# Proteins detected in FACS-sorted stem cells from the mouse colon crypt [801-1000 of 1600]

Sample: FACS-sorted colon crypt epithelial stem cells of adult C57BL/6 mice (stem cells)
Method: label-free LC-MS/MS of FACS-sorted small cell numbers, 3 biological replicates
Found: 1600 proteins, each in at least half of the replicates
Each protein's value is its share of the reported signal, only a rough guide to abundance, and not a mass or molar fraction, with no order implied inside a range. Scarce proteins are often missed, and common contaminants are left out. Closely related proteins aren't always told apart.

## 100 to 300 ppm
symbol,description
Acad9,"Complex I assembly factor ACAD9, mitochondrial"
Acot7,Cytosolic acyl coenzyme A thioester hydrolase
Actl6a,Actin-like protein 6A
Add1,Alpha-adducin
Anxa5,Annexin A5
Ap1b1,AP-1 complex subunit beta-1
Arf4,ADP-ribosylation factor 4
Atp2b1,Plasma membrane calcium-transporting ATPase 1
Atp6v1a,V-type proton ATPase catalytic subunit A
Bclaf1,Bcl-2-associated transcription factor 1
Chtop,Chromatin target of PRMT1 protein
Cope,Coatomer subunit epsilon
Ctsd,Cathepsin D
Efhd2,EF-hand domain-containing protein D2
Eif3h,Eukaryotic translation initiation factor 3 subunit H
Erp29,Endoplasmic reticulum resident protein 29
Ewsr1,RNA-binding protein EWS
Farsa,Phenylalanine--tRNA ligase alpha subunit
Farsb,Phenylalanine--tRNA ligase beta subunit
Ftl1,Ferritin light chain 1
Gipc2,PDZ domain-containing protein GIPC2
Hspa1a/Hspa1b,Heat shock 70 kDa protein 1A
Ipo5,Importin-5
Itgb1,Integrin beta-1
Lig1,DNA ligase 1
Ndufs4,"NADH dehydrogenase [ubiquinone] iron-sulfur protein 4, mitochondrial"
Nqo1,NAD(P)H dehydrogenase [quinone] 1
Pitrm1,"Presequence protease, mitochondrial"
Psmd11,26S proteasome non-ATPase regulatory subunit 11
Psmd6,26S proteasome non-ATPase regulatory subunit 6
Psme2,Proteasome activator complex subunit 2
Ptrh2,"Peptidyl-tRNA hydrolase 2, mitochondrial"
Puf60,Poly(U)-binding-splicing factor PUF60
Rab10/Rab13,Ras-related protein Rab-10
Rab1b,Ras-related protein Rab-1B
Rpl32,Large ribosomal subunit protein eL32
Tars1,"Threonine--tRNA ligase 1, cytoplasmic"
Tgm2,Protein-glutamine gamma-glutamyltransferase 2
Top1,DNA topoisomerase 1
U2af2,Splicing factor U2AF 65 kDa subunit
Wdr5,WD repeat-containing protein 5

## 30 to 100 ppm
gene name,protein name
Abcb1a/Abcb1b,ATP-dependent translocase ABCB1
Abcd3,ATP-binding cassette sub-family D member 3
Abcf1,ATP-binding cassette sub-family F member 1
Abhd14b,Putative protein-lysine deacylase ABHD14B
Acat2,"Acetyl-CoA acetyltransferase, cytosolic"
Acot2,"Acyl-coenzyme A thioesterase 2, mitochondrial"
Acp6,Lysophosphatidic acid phosphatase type 6
Actr1a,Alpha-centractin
Add3,Gamma-adducin
Ahsa1,Activator of 90 kDa heat shock protein ATPase homolog 1
Aldh16a1,Aldehyde dehydrogenase family 16 member A1
Aldh9a1,4-trimethylaminobutyraldehyde dehydrogenase
Ap1m2,AP-1 complex subunit mu-2
Aprt,Adenine phosphoribosyltransferase
Arpc1b,Actin-related protein 2/3 complex subunit 1B
Atp5mg,"ATP synthase F(0) complex subunit g, mitochondrial"
Cad,Multifunctional protein CAD
Capn1,Calpain-1 catalytic subunit
Capzb,F-actin-capping protein subunit beta
Cbx1,Chromobox protein homolog 1
Cbx5,Chromobox protein homolog 5
Cdc37,Hsp90 co-chaperone Cdc37
Cdk1,Cyclin-dependent kinase 1
Ces2a,Pyrethroid hydrolase Ces2a
Chd4,Chromodomain-helicase-DNA-binding protein 4
Ckb,Creatine kinase B-type
Clint1,Clathrin interactor 1
Cltb,Clathrin light chain B
Cndp2,Cytosolic non-specific dipeptidase
Coro1c,Coronin-1C
Cpne3,Copine-3
Cryl1,Lambda-crystallin homolog
Csad,Cysteine sulfinic acid decarboxylase
Cstb,Cystatin-B
Cstf2,Cleavage stimulation factor subunit 2
Dcps,m7GpppX diphosphatase
Ddt,D-dopachrome decarboxylase
Ddx6,Probable ATP-dependent RNA helicase DDX6
Dhfr,Dihydrofolate reductase
Dkc1,H/ACA ribonucleoprotein complex subunit DKC1
Dnpep,Aspartyl aminopeptidase
Dynlrb1,Dynein light chain roadblock-type 1
Edf1,Endothelial differentiation-related factor 1
Ehhadh,Peroxisomal bifunctional enzyme
Eif3l,Eukaryotic translation initiation factor 3 subunit L
Erap1,Endoplasmic reticulum aminopeptidase 1
Erlin2,Erlin-2
Etf1,Eukaryotic peptide chain release factor subunit 1
Fen1,Flap endonuclease 1
Fkbp2,Peptidyl-prolyl cis-trans isomerase FKBP2
Gadd45gip1,Large ribosomal subunit protein mL64
Gfm1,"Elongation factor G, mitochondrial"
Glo1,Lactoylglutathione lyase
Gna11,Guanine nucleotide-binding protein subunit alpha-11
Gnai2,Guanine nucleotide-binding protein G(i) subunit alpha-2
Gng12,Guanine nucleotide-binding protein G(I)/G(S)/G(O) subunit gamma-12
Gpx1,Glutathione peroxidase 1
Gstt3,Glutathione S-transferase theta-3
Hao2,2-Hydroxyacid oxidase 2
Hibadh,"3-hydroxyisobutyrate dehydrogenase, mitochondrial"
Hmgb3,High mobility group protein B3
Hp1bp3,Heterochromatin protein 1-binding protein 3
Hsd11b2,11-beta-hydroxysteroid dehydrogenase type 2
Hsd17b8,(3R)-3-hydroxyacyl-CoA dehydrogenase
Ilf2,Interleukin enhancer-binding factor 2
Ilf3,Interleukin enhancer-binding factor 3
Irf2bp2,Interferon regulatory factor 2-binding protein 2
Kgd4,Alpha-ketoglutarate dehydrogenase component 4
Larp1,La-related protein 1
Limd1,LIM domain-containing protein 1
Lin7c/Lin7a,Protein lin-7 homolog C
Lman1,Protein ERGIC-53
Lpp,Lipoma-preferred partner homolog
Lsm8,U6 snRNA-associated Sm-like protein LSm8
Luc7l2,Putative RNA-binding protein Luc7-like 2
Map2k1,Dual specificity mitogen-activated protein kinase kinase 1
Map4,Microtubule-associated protein 4
Mccc1,"Methylcrotonoyl-CoA carboxylase subunit alpha, mitochondrial"
Mccc2,"Methylcrotonoyl-CoA carboxylase beta chain, mitochondrial"
MIMIT_MOUSE,"Mimitin, mitochondrial"
Mlec,Malectin
Mogs,Mannosyl-oligosaccharide glucosidase
Mrps23,Small ribosomal subunit protein mS23
Mrps35,Small ribosomal subunit protein mS35
Mtarc2,Mitochondrial amidoxime reducing component 2
Mtdh,Protein LYRIC
Nap1l1,Nucleosome assembly protein 1-like 1
Nap1l4,Nucleosome assembly protein 1-like 4
Nars1,"Asparagine--tRNA ligase, cytoplasmic"
Ndufa12,NADH dehydrogenase [ubiquinone] 1 alpha subcomplex subunit 12
Nipsnap1,Protein NipSnap homolog 1
Nop58,Nucleolar protein 58
Npepps,Puromycin-sensitive aminopeptidase
Nsun2,RNA cytosine C(5)-methyltransferase NSUN2
Ola1,Obg-like ATPase 1
Opa1,"Dynamin-like GTPase OPA1, mitochondrial"
Pabpn1,Polyadenylate-binding protein 2
Pgm3,Phosphoacetylglucosamine mutase
Pklr,Pyruvate kinase PKLR
Pls1,Plastin-1
Por,NADPH--cytochrome P450 reductase
Ppp1cb,Serine/threonine-protein phosphatase PP1-beta catalytic subunit
Prkar2a,cAMP-dependent protein kinase type II-alpha regulatory subunit
Prps1,Ribose-phosphate pyrophosphokinase 1
Prpsap1,Phosphoribosyl pyrophosphate synthase-associated protein 1
Psmb2,Proteasome subunit beta type-2
Psmb3,Proteasome subunit beta type-3
Psmd12,26S proteasome non-ATPase regulatory subunit 12
Psmd14,26S proteasome non-ATPase regulatory subunit 14
Psmd3,26S proteasome non-ATPase regulatory subunit 3
Psme1,Proteasome activator complex subunit 1
Qdpr,Dihydropteridine reductase
Rab8a,Ras-related protein Rab-8A
Rac1,Ras-related C3 botulinum toxin substrate 1
Ranbp2,E3 SUMO-protein ligase RanBP2
Rangap1,Ran GTPase-activating protein 1
Rbm25,RNA-binding protein 25
Rbm47,RNA-binding protein 47
Rnh1,Ribonuclease inhibitor
Rpl36,Large ribosomal subunit protein eL36
Rpl36a,Large ribosomal subunit protein eL42
Rprd1b,Regulation of nuclear pre-mRNA domain-containing protein 1B
Rps27l,Small ribosomal subunit protein eS27-like
RTRAF,"RNA transcription, translation and transport factor protein"
S100a11,Protein S100-A11
Safb,Scaffold attachment factor B1
Sec31a,Protein transport protein Sec31A
Slc4a4,Electrogenic sodium bicarbonate cotransporter 1
Smarca4,SWI/SNF-related matrix-associated actin-dependent regulator of chromatin subfamily A member 4
Snrnp40,U5 small nuclear ribonucleoprotein 40 kDa protein
Snrpa,U1 small nuclear ribonucleoprotein A
Snrpa1,U2 small nuclear ribonucleoprotein A'
Snrpe,Small nuclear ribonucleoprotein E
Sod2,"Superoxide dismutase [Mn], mitochondrial"
Srrm1,Serine/arginine repetitive matrix protein 1
Ssr1,Translocon-associated protein subunit alpha
Ssr4,Translocon-associated protein subunit delta
Ssrp1,FACT complex subunit SSRP1
Stoml2,"Stomatin-like protein 2, mitochondrial"
Stt3a,Dolichyl-diphosphooligosaccharide--protein glycosyltransferase subunit STT3A
Sugt1,Protein SGT1 homolog
Suox,"Sulfite oxidase, mitochondrial"
SYHC_MOUSE,"Histidine--tRNA ligase, cytoplasmic"
Tfam,"Transcription factor A, mitochondrial"
Timm13,Mitochondrial import inner membrane translocase subunit Tim13
Timm44,Mitochondrial import inner membrane translocase subunit TIM44
Timm9,Mitochondrial import inner membrane translocase subunit Tim9
Tomm40,Mitochondrial import receptor subunit TOM40 homolog
Top2a,DNA topoisomerase 2-alpha
Ubap2l,Ubiquitin-associated protein 2-like
Ubtf,Nucleolar transcription factor 1
Usp14,Ubiquitin carboxyl-terminal hydrolase 14
Vamp3,Vesicle-associated membrane protein 3
Vasp,Vasodilator-stimulated phosphoprotein
Vwa8,von Willebrand factor A domain-containing protein 8
Xrn2,5'-3' exoribonuclease 2
Yars1,"Tyrosine--tRNA ligase, cytoplasmic"
Ybx3,Y-box-binding protein 3
Zc3h18,Zinc finger CCCH domain-containing protein 18